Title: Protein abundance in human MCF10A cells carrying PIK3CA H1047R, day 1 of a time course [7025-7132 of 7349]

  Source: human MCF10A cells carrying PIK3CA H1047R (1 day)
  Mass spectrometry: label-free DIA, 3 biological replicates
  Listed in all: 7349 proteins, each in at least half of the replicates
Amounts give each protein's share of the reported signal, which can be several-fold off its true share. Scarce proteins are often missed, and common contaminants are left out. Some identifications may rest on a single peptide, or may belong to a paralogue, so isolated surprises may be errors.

Ankyrin repeat domain-containing protein 40 (ANKRD40): 0.23 ppm; Origin recognition complex subunit 1 (ORC1): 0.23 ppm; Selenocysteine insertion sequence-binding protein 2-like (SECISBP2L): 0.23 ppm, found in 2 of 3; Ankyrin repeat domain-containing protein 29 (ANKRD29): 0.23 ppm; Nuclear protein AMMECR1 (AMMECR1): 0.23 ppm; Lysophosphatidic acid receptor 2 (LPAR2): 0.23 ppm; Insulin receptor (INSR): 0.23 ppm; TNF receptor-associated factor 5 (TRAF5): 0.22 ppm; Choline dehydrogenase, mitochondrial (CHDH): 0.22 ppm; Ubiquitin carboxyl-terminal hydrolase 43 (USP43): 0.22 ppm; Heat shock protein beta-6 (HSPB6): 0.22 ppm; E3 ubiquitin-protein ligase MIB1 (MIB1): 0.22 ppm; BTB/POZ domain-containing protein 9 (BTBD9): 0.22 ppm; Ribonuclease 3 (DROSHA): 0.22 ppm; Phosphatidylinositol-3,5-bisphosphate 3-phosphatase MTMR4 (MTMR4): 0.22 ppm; Protein MTSS 1 (MTSS1): 0.22 ppm; ANKHD1-EIF4EBP3 readthrough (ANKHD1-EIF4EBP3): 0.22 ppm; Max-binding protein MNT (MNT): 0.22 ppm; Homocysteine-responsive endoplasmic reticulum-resident ubiquitin-like domain member 1 protein (HERPUD1): 0.22 ppm; Sphingosine kinase 2 (SPHK2): 0.21 ppm, found in 2 of 3; Nuclear factor 1 A-type (NFIA): 0.21 ppm; Lipopolysaccharide-induced tumor necrosis factor-alpha factor (LITAF): 0.21 ppm; Ceramide synthase 4 (CERS4): 0.21 ppm, found in 2 of 3; HAUS augmin-like complex subunit 4 (HAUS4): 0.21 ppm; Ligand-dependent nuclear receptor-interacting factor 1 (LRIF1): 0.21 ppm; Protocadherin alpha-12 (PCDHA12): 0.21 ppm; Transcription initiation factor TFIID subunit 2 (TAF2): 0.21 ppm, found in 2 of 3.
KAT8 regulatory NSL complex subunit 3 (KANSL3): 0.21 ppm, found in 2 of 3; Delta(14)-sterol reductase TM7SF2 (TM7SF2): 0.21 ppm; SIN3-HDAC complex-associated factor (SINHCAF): 0.21 ppm, found in 2 of 3; StAR-related lipid transfer protein 5 (STARD5): 0.21 ppm; Protein fantom (RPGRIP1L): 0.21 ppm; Maturin (MTURN): 0.2 ppm; Ankyrin repeat and SOCS box protein 9 (ASB9): 0.2 ppm, found in 2 of 3; Zinc transporter ZIP9 (SLC39A9): 0.2 ppm; Transcription factor SPT20 homolog (SUPT20H): 0.2 ppm; Thiamine pyrophosphokinase 1 (TPK1): 0.2 ppm; Solute carrier family 41 member 3 (SLC41A3): 0.2 ppm; Borealin (CDCA8): 0.2 ppm, found in 2 of 3; Metallothionein-2 (MT2A): 0.2 ppm; Cyclic AMP-dependent transcription factor ATF-6 beta (ATF6B): 0.2 ppm; Intraflagellar transport protein 81 homolog (IFT81): 0.2 ppm; DNA-binding protein RFXANK (RFXANK): 0.2 ppm; Zinc finger protein 511 (ZNF511): 0.2 ppm; Centromere protein X (CENPX): 0.2 ppm; Serine protease FAM111A (FAM111A): 0.2 ppm; Microtubule-associated serine/threonine-protein kinase 3 (MAST3): 0.2 ppm; Mitochondrial coenzyme A diphosphatase NUDT8 (NUDT8): 0.2 ppm, found in 2 of 3; Poly(A) RNA polymerase GLD2 (TENT2): 0.2 ppm; Myopalladin (MYPN): 0.19 ppm; E3 ubiquitin-protein ligase TRIM38 (TRIM38): 0.19 ppm; Methionyl-tRNA formyltransferase, mitochondrial (MTFMT): 0.19 ppm; Transcription factor 12 (TCF12): 0.19 ppm; Swi5-dependent recombination DNA repair protein 1 homolog (SFR1): 0.19 ppm.
Sentrin-specific protease 8 (SENP8): 0.19 ppm; Trinucleotide repeat-containing gene 6A protein (TNRC6A): 0.19 ppm, found in 2 of 3; Phagosome assembly factor 1 (PHAF1): 0.19 ppm; Forkhead box protein J3 (FOXJ3): 0.19 ppm; Claspin (CLSPN): 0.19 ppm; Major histocompatibility complex class I-related protein 1 (MR1): 0.19 ppm; CLK4-associating serine/arginine rich protein (CLASRP): 0.19 ppm; FAD-dependent oxidoreductase domain-containing protein 2 (FOXRED2): 0.19 ppm; KN motif and ankyrin repeat domain-containing protein 4 (KANK4): 0.19 ppm, found in 2 of 3; G-protein coupled receptor 39 (GPR39): 0.19 ppm, found in 2 of 3; Kelch repeat and BTB domain-containing protein 6 (KBTBD6): 0.19 ppm; RNA-binding region-containing protein 3 (RNPC3): 0.19 ppm, found in 2 of 3; Transcription factor Sp3 (SP3): 0.19 ppm; Arf-GAP with Rho-GAP domain, ANK repeat and PH domain-containing protein 2 (ARAP2): 0.19 ppm; Pleckstrin homology domain-containing family A member 7 (PLEKHA7): 0.19 ppm, found in 2 of 3; Coenzyme Q-binding protein COQ10 homolog A, mitochondrial (COQ10A/COQ10B): 0.19 ppm; Ubiquitin-conjugating enzyme E2 E2 (UBE2E2): 0.18 ppm; Run domain Beclin-1-interacting and cysteine-rich domain-containing protein (RUBCN): 0.18 ppm; Alpha-ketoglutarate-dependent dioxygenase alkB homolog 3 (ALKBH3): 0.18 ppm; CDGSH iron-sulfur domain-containing protein 3, mitochondrial (CISD3): 0.18 ppm; Kelch domain-containing protein 10 (KLHDC10): 0.18 ppm, found in 2 of 3; Adhesion G protein-coupled receptor E2 (ADGRE2): 0.18 ppm; Transcription initiation factor TFIID subunit 9B (TAF9B): 0.18 ppm; KICSTOR complex protein SZT2 (SZT2): 0.18 ppm; Transcriptional repressor NF-X1 (NFX1): 0.18 ppm; Peregrin (BRPF1): 0.17 ppm; G protein-regulated inducer of neurite outgrowth 1 (GPRIN1): 0.17 ppm, found in 2 of 3.
Large neutral amino acids transporter small subunit 4 (SLC43A2): 0.17 ppm; snRNA-activating protein complex subunit 1 (SNAPC1): 0.17 ppm, found in 2 of 3; DENN domain-containing protein 3 (DENND3): 0.17 ppm; Single-strand selective monofunctional uracil DNA glycosylase (SMUG1): 0.17 ppm; Adenylate cyclase type 9 (ADCY9): 0.17 ppm; Suppressor APC domain-containing protein 2 (SAPCD2): 0.17 ppm; WAS protein family homolog 6 (WASH6P): 0.17 ppm; Phospholysine phosphohistidine inorganic pyrophosphate phosphatase (LHPP): 0.17 ppm, found in 2 of 3; Transcription factor AP-4 (TFAP4): 0.17 ppm; E3 ubiquitin-protein ligase Praja-2 (PJA2): 0.17 ppm; Zinc finger protein 460 (ZNF460): 0.17 ppm; Lysine-specific demethylase 4A (KDM4A): 0.17 ppm, found in 2 of 3; Plakophilin-1 (PKP1): 0.17 ppm; Microtubule-associated protein 2 (MAP2): 0.17 ppm; RWD domain-containing protein 2B (RWDD2B): 0.16 ppm; N-acetylglucosamine-1-phosphotransferase subunits alpha/beta (GNPTAB): 0.16 ppm; MAX gene-associated protein (MGA): 0.16 ppm; Protein FAM118B (FAM118B): 0.16 ppm; Acyl-coenzyme A thioesterase 2, mitochondrial (ACOT2): 0.16 ppm; SEC14 domain and spectrin repeat-containing protein 1 (SESTD1): 0.16 ppm; Adenosine deaminase 2 (ADA2): 0.16 ppm; Uncharacterized protein C1orf21 (C1orf21): 0.16 ppm; Winged helix repair factor 1 (WHR1): 0.16 ppm; Pseudouridylate synthase RPUSD4, mitochondrial (RPUSD4): 0.16 ppm; Cyclin-dependent kinase inhibitor 1 (CDKN1A): 0.16 ppm; CMP-sialic acid transporter (SLC35A1): 0.16 ppm; Nephrocystin-4 (NPHP4): 0.15 ppm.